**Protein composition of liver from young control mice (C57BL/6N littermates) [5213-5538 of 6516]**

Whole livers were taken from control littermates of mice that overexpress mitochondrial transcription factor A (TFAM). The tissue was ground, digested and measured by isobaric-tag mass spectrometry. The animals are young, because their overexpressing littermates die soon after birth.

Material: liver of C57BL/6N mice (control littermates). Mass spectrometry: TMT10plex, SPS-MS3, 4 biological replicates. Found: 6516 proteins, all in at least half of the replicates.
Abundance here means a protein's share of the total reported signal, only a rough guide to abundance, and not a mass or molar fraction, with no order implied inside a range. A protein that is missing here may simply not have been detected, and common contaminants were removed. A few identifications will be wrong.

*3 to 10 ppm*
* Uncharacterized protein C19orf47 homolog (2310022A10Rik)
* ATP-binding cassette sub-family B member 6 (Abcb6)
* Phospholipase ABHD3 (Abhd3)
* ABI gene family member 3 (Abi3)
* Acyl-coenzyme A thioesterase 3 (Acot3)
* N-acyl-aromatic-L-amino acid amidohydrolase (carboxylate-forming) (Acy3)
* Disintegrin and metalloproteinase domain-containing protein 17 (Adam17)
* Adhesion G protein-coupled receptor L4 (Adgrl4)
* ADP-ribosylhydrolase ARH1 (Adprh)
* Putative adenosylhomocysteinase 3 (Ahcyl2)
* Axin interactor, dorsalization-associated protein (Aida)
* Interferon-inducible protein AIM2 (Aim2)
* A-kinase anchor protein 7 isoform gamma (Akap7)
* Alpha-1,3/1,6-mannosyltransferase ALG2 (Alg2)
* Probable RNA/DNA demethylase ALKBH6 (Alkbh6)
* Alpha-ketoglutarate-dependent dioxygenase alkB homolog 7, mitochondrial (Alkbh7)
* Angiomotin (Amot)
* Aldehyde oxidase 1 (Aox1)
* Rho guanine nucleotide exchange factor 15 (Arhgef15)
* Rho guanine nucleotide exchange factor 19 (Arhgef19)
* AT-rich interactive domain-containing protein 4B (Arid4b)
* AT-rich interactive domain-containing protein 5B (Arid5b)
* Armadillo repeat-containing protein 6 (Armc6)
* Armadillo repeat-containing protein 8 (Armc8)
* Arylsulfatase A (Arsa)
* Activating transcription factor 7-interacting protein 1 (Atf7ip)
* Autophagy-related protein 2 homolog B (Atg2b)
* ATP synthase subunit C lysine N-methyltransferase (Atpsckmt)
* Bcl2-associated agonist of cell death (Bad)
* Bromodomain adjacent to zinc finger domain protein 2A (Baz2a)
* S-methylmethionine--homocysteine S-methyltransferase BHMT2 (Bhmt2)
* Biogenesis of lysosome-related organelles complex 1 subunit 4 (Bloc1s4)
* Bromodomain-containing protein 8 (Brd8)
* Ribosome biogenesis protein BRX1 homolog (Brix1)
* Complement C1q subcomponent subunit B (C1qb)
* Carbonic anhydrase 14 (Ca14)
* Calcium-binding and coiled-coil domain-containing protein 1 (Calcoco1)
* Caspase-1 (Casp1)
* Coiled-coil domain-containing protein 117 (Ccdc117)
* Coiled-coil domain-containing protein 80 (Ccdc80)
* Coiled-coil domain-containing protein 85C (Ccdc85c)
* Coiled-coil domain-containing protein 97 (Ccdc97)
* Cyclin-K (Ccnk)
* CD180 antigen (Cd180)
* Cell division cycle protein 27 homolog (Cdc27)
* Phosphatidate cytidylyltransferase 2 (Cds2)
* Cell adhesion molecule CEACAM1 (Ceacam1/Ceacam2)
* Centrosome-associated protein 350 (Cep350)
* Centrosomal protein 43 (Cep43)
* Centrin-3 (Cetn3)
* Cilia- and flagella-associated protein 20 (Cfap20)
* Properdin (Cfp)
* H(+)/Cl(-) exchange transporter 3 (Clcn3)
* COX assembly mitochondrial protein 2 homolog (Cmc2)
* Metal transporter CNNM3 (Cnnm3)
* Cytochrome c oxidase assembly factor 5 (Coa5)
* Cochlin (Coch)
* Collagen alpha-2(XI) chain (Col11a2)
* Cyclic AMP-responsive element-binding protein 3-like protein 3 (Creb3l3)
* Casein kinase I isoform epsilon (Csnk1e)
* Cathepsin S (Ctss)
* Cytochrome P450 2C54 (Cyp2c54)
* DDB1- and CUL4-associated factor 5 (Dcaf5)
* Protocadherin-16 (Dchs1)
* Microprocessor complex subunit DGCR8 (Dgcr8)
* Diacylglycerol kinase delta (Dgkd)
* DnaJ homolog subfamily C member 12 (Dnajc12)
* DnaJ homolog subfamily C member 30, mitochondrial (Dnajc30)
* Deoxyribonuclease-2-alpha (Dnase2)
* Dedicator of cytokinesis protein 9 (Dock9)
* Dipeptidyl peptidase 8 (Dpp8)
* Histone-lysine N-methyltransferase EHMT2 (Ehmt2)
* Etoposide-induced protein 2.4 (Ei24)
* eIF-2-alpha kinase GCN2 (Eif2ak4)
* Translation initiation factor eIF2B subunit alpha (Eif2b1)
* Engulfment and cell motility protein 2 (Elmo2)
* ER membrane protein complex subunit 10 (Emc10)
* Cytosolic endo-beta-N-acetylglucosaminidase (Engase)
* Band 4.1-like protein 4B (Epb41l4b)
* Enhancer of polycomb homolog 1 (Epc1)
* 3'-5' exoribonuclease 1 (Eri1)
* Steroid hormone receptor ERR1 (Esrra)
* Splicing factor ESS-2 homolog (Ess2)
* Protein C-ets-1 (Ets1)
* Exonuclease 3'-5' domain-containing protein 2 (Exd2)
* Pseudokinase FAM20A (Fam20a)
* FAST kinase domain-containing protein 2, mitochondrial (Fastkd2)
* F-box only protein 22 (Fbxo22)
* F-box only protein 9 (Fbxo9)
* Ficolin-1 (Fcn1)
* FHF complex subunit HOOK interacting protein 2A (Fhip2a)
* Flt3-interacting zinc finger protein 1 (Fiz1)
* Fibronectin type III domain-containing protein 3B (Fndc3b)
* Hepatocyte nuclear factor 3-beta (Foxa2)
* Forkhead box protein P4 (Foxp4)
* FRAS1-related extracellular matrix protein 2 (Frem2)
* Gem-associated protein 6 (Gemin6)
* Glial fibrillary acidic protein (Gfap)
* DNA replication complex GINS protein PSF2 (Gins2)
* Alpha-galactosidase A (Gla)
* Golgi phosphoprotein 3-like (Golph3l)
* G patch domain-containing protein 4 (Gpatch4)
* Transcription initiation factor IIA subunit 2 (Gtf2a2)
* 5-taurinomethyluridine-[tRNA] synthase subunit GTPB3, mitochondrial (Gtpbp3)
* Interferon-induced very large GTPase 1 (Gvin1)
* HEAT repeat-containing protein 1 (Heatr1)
* HEAT repeat-containing protein 6 (Heatr6)
* Methyltransferase HEMK2 (Hemk2)
* E3 ubiquitin-protein ligase HERC2 (Herc2)
* Hematopoietically-expressed homeobox protein Hhex (Hhex)
* Adenosine 5'-monophosphoramidase HINT3 (Hint3)
* Helicase-like transcription factor (Hltf)
* Signal peptide peptidase (Hm13)
* SWI/SNF-related matrix-associated actin-dependent regulator of chromatin subfamily E member 1-related (Hmg20b)
* Hyccin PI4KA lipid kinase complex subunit 1 (Hycc1)
* Alpha-L-iduronidase (Idua)
* Insulin-like growth factor-binding protein 3 (Igfbp3)
* DNA-binding protein Ikaros (Ikzf1)
* Interleukin-1 receptor accessory protein (Il1rap)
* U3 small nucleolar ribonucleoprotein protein IMP3 (Imp3)
* Integrator complex subunit 13 (IntS13)
* Integrator complex subunit 14 (Ints14)
* Integrator complex subunit 3 (Ints3)
* Integrator complex subunit 7 (Ints7)
* Inositol polyphosphate multikinase (Ipmk)
* IQ domain-containing protein E (Iqce)
* Probable E3 ubiquitin-protein ligase IRF2BPL (Irf2bpl)
* Immunity-related GTPase family M protein 2 (Irgm2)
* T-cell immunomodulatory protein (Itfg1)
* Integrin beta-5 (Itgb5)
* BTB/POZ domain-containing protein KCTD3 (Kctd3)
* Lysine-specific demethylase 6A (Kdm6a)
* Uncharacterized protein KIAA0513 (Kiaa0513)
* Kinesin-like protein KIF16B (Kif16b)
* KIF-binding protein (Kifbp)
* Kelch domain-containing protein 7A (Klhdc7a)
* LanC-like protein 2 (Lancl2)
* Protein LBH (Lbh)
* LEM domain-containing protein 2 (Lemd2)
* Lysyl oxidase homolog 2 (Loxl2)
* Leucine-rich repeat-containing protein 3 (Lrrc3)
* Leucine-rich repeat-containing protein 57 (Lrrc57)
* Leucine rich adaptor protein 1-like (Lurap1l)
* Microtubule-associated serine/threonine-protein kinase 4 (Mast4)
* Chromatin modification-related protein MEAF6 (Meaf6)
* Mediator of RNA polymerase II transcription subunit 1 (Med1)
* Tyrosine-protein kinase Mer (Mertk)
* tRNA (guanine-N(7)-)-methyltransferase (Mettl1)
* tRNA N(3)-cytidine methyltransferase METTL2 (Mettl2)
* Lactadherin (Mfge8)
* Mitotic deacetylase associated SANT domain protein (Mideas)
* Migration and invasion enhancer 1 (Mien1)
* MIT domain-containing protein 1 (Mitd1)
* Matrix metalloproteinase-9 (Mmp9)
* DNA-3-methyladenine glycosylase (Mpg)
* Large ribosomal subunit protein bL32m (Mrpl32)
* Small ribosomal subunit protein bS21m (Mrps21)
* Metastasis-associated protein MTA3 (Mta3)
* Transcription termination factor 3, mitochondrial (Mterf3)
* Methionyl-tRNA formyltransferase, mitochondrial (Mtfmt)
* Phosphatidylinositol-3,5-bisphosphate 3-phosphatase MTMR2 (Mtmr2)
* Phosphatidylinositol-3,5-bisphosphate 3-phosphatase MTMR6 (Mtmr6)
* Unconventional myosin-Id (Myo1d)
* N-acetylglucosamine-1-phosphodiester alpha-N-acetylglucosaminidase (Nagpa)
* Nuclear cap-binding protein subunit 1 (Ncbp1)
* Nuclear receptor coactivator 4 (Ncoa4)
* Arginine-hydroxylase NDUFAF5, mitochondrial (Ndufaf5)
* Nuclear factor of activated T-cells, cytoplasmic 1 (Nfatc1)
* 60S ribosome subunit biogenesis protein NIP7 homolog (Nip7)
* NF-kappa-B-activating protein (Nkap/Nkapl)
* Nitric oxide-associated protein 1 (Noa1)
* 28S rRNA (cytosine-C(5))-methyltransferase (Nsun5)
* 5'-nucleotidase domain-containing protein 1 (Nt5dc1)
* Uridine diphosphate glucose pyrophosphatase NUDT14 (Nudt14)
* Mitochondrial coenzyme A diphosphatase NUDT8 (Nudt8)
* Nucleoporin NUP42 (Nup42)
* OCIA domain-containing protein 2 (Ociad2)
* Oxidoreductase-like domain-containing protein 1 (Oxld1)
* Polyadenylate-binding protein-interacting protein 1 (Paip1)
* Paladin (Pald1)
* PAN2-PAN3 deadenylation complex subunit Pan3 (Pan3)
* Pre-B-cell leukemia transcription factor 2 (Pbx2/Pbx1)
* Protocadherin gamma-A4 (Pcdhga4)
* Peptide deformylase, mitochondrial (Pdf)
* p53 and DNA damage-regulated protein 1 (Pdrg1)
* All trans-polyprenyl-diphosphate synthase PDSS2 (Pdss2)
* Period circadian protein homolog 1 (Per1)
* Protein PET117 homolog, mitochondrial (Pet117)
* Peroxisome biogenesis factor 10 (Pex10)
* PHD finger protein 23 (Phf23)
* Phosphatidylinositol 4-kinase alpha (Pi4ka)
* E3 SUMO-protein ligase PIAS1 (Pias1)
* 1-phosphatidylinositol 3-phosphate 5-kinase (Pikfyve)
* Membrane-associated phosphatidylinositol transfer protein 2 (Pitpnm2)
* Inactive phospholipase C-like protein 2 (Plcl2)
* Plexin-A1 (Plxna1)
* Plexin-D1 (Plxnd1)
* Protein O-glucosyltransferase 3 (Poglut3)
* DNA polymerase delta subunit 4 (Pold4)
* Serine/threonine-protein phosphatase 2A 56 kDa regulatory subunit gamma isoform (Ppp2r5c)
* Serine/threonine-protein phosphatase 2A 56 kDa regulatory subunit epsilon isoform (Ppp2r5e)
* Protein kinase C iota type (Prkci)
* Serine/threonine-protein kinase D3 (Prkd3)
* Proteasome subunit beta type-9 (Psmb9)
* Proteasome assembly chaperone 2 (Psmg2)
* Tyrosine-protein phosphatase non-receptor type 13 (Ptpn13)
* Tyrosine-protein phosphatase non-receptor type 18 (Ptpn18)
* Receptor-type tyrosine-protein phosphatase alpha (Ptpra)
* Receptor-type tyrosine-protein phosphatase C (Ptprc)
* Ashwin (Q922M7)
* Coiled-coil domain-containing protein R3HCC1L (R3hcc1l)
* R3H domain containing 1 (R3hdm1)
* Ras-related protein Rab-17 (Rab17)
* Ras-related protein Rab-22A (Rab22a)
* Ras-related protein Rab-4B (Rab4b)
* Rab-like protein 3 (Rabl3)
* Retinoic acid-induced protein 1 (Rai1)
* RAS guanyl-releasing protein 2 (Rasgrp2)
* Ras association domain-containing protein 6 (Rassf6)
* Ras association domain-containing protein 7 (Rassf7)
* Retinoblastoma-like protein 2 (Rbl2)
* RNA-binding protein 34 (Rbm34)
* RNA 3'-terminal phosphate cyclase-like protein (Rcl1)
* Reticulophagy regulator 3 (Retreg3)
* Ral guanine nucleotide dissociation stimulator-like 2 (Rgl2)
* Rho-related GTP-binding protein RhoG (Rhog)
* Ribosomal oxygenase 2 (Riox2)
* 2-5A-dependent ribonuclease (Rnasel)
* E3 ubiquitin-protein ligase RNF135 (Rnf135)
* E3 ubiquitin-protein ligase RNF31 (Rnf31)
* E3 ubiquitin-protein ligase RNF6 (Rnf6)
* RNA polymerase II-associated protein 1 (Rpap1)
* Ribose-5-phosphate isomerase (Rpia)
* Ras-related GTP-binding protein C (Rragc)
* Ribosomal RNA processing protein 1 homolog A (Rrp1)
* RING1 and YY1-binding protein (Rybp)
* Sal-like protein 1 (Sall1)
* Short-chain dehydrogenase/reductase family 42E member 1 (Sdr42e1)
* Selenoprotein S (Selenos)
* Sentrin-specific protease 1 (Senp1)
* Septin-1 (Septin1)
* Histone-lysine N-methyltransferase SETDB1 (Setdb1)
* SH3 domain-binding protein 5-like (Sh3bp5l)
* SH3 and multiple ankyrin repeat domains protein 2 (Shank2)
* Leucine-rich repeat protein SHOC-2 (Shoc2)
* Sigma non-opioid intracellular receptor 1 (Sigmar1)
* NAD-dependent protein lipoamidase sirtuin-4, mitochondrial (Sirt4)
* Anion exchange protein 2 (Slc4a2)
* Probable RNA polymerase II nuclear localization protein SLC7A6OS (Slc7a6os)
* Mothers against decapentaplegic homolog 5 (Smad5)
* Guanine nucleotide exchange protein SMCR8 (Smcr8)
* Serine/threonine-protein kinase SMG1 (Smg1)
* Nonsense-mediated mRNA decay factor SMG7 (Smg7)
* Sp110 nuclear body protein (Sp110)
* Spermatogenesis-associated protein 2 (Spata2)
* Spondin-1 (Spon1)
* 28S rRNA (uridine-N(3))-methyltransferase (Spout1)
* Signal peptide peptidase-like 2A (Sppl2a)
* Serine palmitoyltransferase 1 (Sptlc1)
* Sterol regulatory element-binding protein 1 (Srebf1)
* Cohesin subunit SA-2 (Stag2)
* StAR-related lipid transfer protein 4 (Stard4)
* Sulfotransferase 2A8 (Sult2a8)
* DNA repair protein SWI5 homolog (Swi5)
* TRAF family member-associated NF-kappa-B activator (Tank)
* TatD DNase domain containing 2 (Tatdn2)
* Putative deoxyribonuclease TATDN3 (Tatdn3)
* TBC1 domain family member 1 (Tbc1d1)
* Transcription elongation factor A protein-like 9 (Tceal9)
* Transcription factor 7-like 2 (Tcf7l2)
* THAP domain-containing protein 11 (Thap11)
* Transducin-like enhancer protein 1 (Tle1)
* Transmembrane protein 87A (Tmem87a)
* Mitochondrial import receptor subunit TOM6 homolog (Tomm6)
* Torsin-2A (Tor2a)
* Tumor necrosis factor receptor type 1-associated DEATH domain protein (Tradd)
* Trafficking protein particle complex subunit 11 (Trappc11)
* Triple functional domain protein (Trio)
* Mitochondrial tRNA-specific 2-thiouridylase 1 (Trmu)
* Ubiquitin-conjugating enzyme E2 A (Ube2a)
* Ubiquitin-conjugating enzyme E2 B (Ube2b)
* Ubiquitin-conjugating enzyme E2 G2 (Ube2g2)
* Ubiquitin-conjugating enzyme E2 J1 (Ube2j1)
* Ubinuclein-1 (Ubn1)
* Ubinuclein-2 (Ubn2)
* E3 ubiquitin-protein ligase UBR3 (Ubr3)
* BRCA1-A complex subunit RAP80 (Uimc1)
* Serine/threonine-protein kinase ULK2 (Ulk2)
* Protein unc-119 homolog A (Unc119)
* Protein unc-119 homolog B (Unc119b)
* Uracil phosphoribosyltransferase homolog (Uprt)
* Ubiquinol-cytochrome c reductase complex assembly factor 5 (Uqcc5)
* Ubiquinol-cytochrome c reductase complex assembly factor 6 (Uqcc6)
* Ubiquitin carboxyl-terminal hydrolase 40 (Usp40)
* USP6 N-terminal-like protein (Usp6nl)
* U3 small nucleolar RNA-associated protein 18 homolog (Utp18)
* Small subunit processome component 20 homolog (Utp20)
* Vesicle-associated membrane protein 4 (Vamp4)
* Villin-1 (Vil1)
* Vimentin-type intermediate filament-associated coiled-coil protein (Vmac)
* Vacuolar protein sorting-associated protein 26C (Vps26c)
* Vacuolar protein sorting-associated protein 41 homolog (Vps41)
* Vesicle transport through interaction with t-SNAREs homolog 1A (Vti1a)
* WD repeat-containing protein 11 (Wdr11)
* WD repeat-containing protein 18 (Wdr18)
* WD repeat domain 36 (Wdr36)
* WD repeat-containing protein 53 (Wdr53)
* WD repeat, SAM and U-box domain-containing protein 1 (Wdsub1)
* Wolframin (Wfs1)
* WD repeat domain phosphoinositide-interacting protein 2 (Wipi2)
* Serine/threonine-protein kinase WNK2 (Wnk2)
* XIAP-associated factor 1 (Xaf1)
* YEATS domain-containing protein 4 (Yeats4)
* Protein YIF1B (Yif1b)
* Protein YIPF6 (Yipf6)
* Threonylcarbamoyl-AMP synthase (Yrdc)
* Zinc finger and BTB domain containing 16 (Zbtb16)
* AN1-type zinc finger protein 1 (Zfand1)
* Zinc finger, C3H1-type containing (Zfc3h1)
* Zinc finger protein 825 (Zfp825)
* Zinc finger X-chromosomal protein (Zfx)
* Zinc finger protein with KRAB and SCAN domains 3 (Zkscan3)
* Zinc finger protein 280D (Znf280d)
* Zinc finger protein 865 (Znf865)
* Zinc finger HIT domain-containing protein 2 (Znhit2)
* E3 ubiquitin-protein ligase ZNRF2 (Znrf2)